Title: Glycine max Malate dehydrogenase (LOC100811402) [H2D5S3]

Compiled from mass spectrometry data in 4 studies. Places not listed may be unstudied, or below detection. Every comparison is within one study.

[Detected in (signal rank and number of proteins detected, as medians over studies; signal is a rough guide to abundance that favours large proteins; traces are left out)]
* root — #23 of 5500 (1 study)
* radicle — #23 of 3100 (1 study)
* seed — #420 of 3500 (1 study)
* alternative protein food — #590 of 4300 (1 study)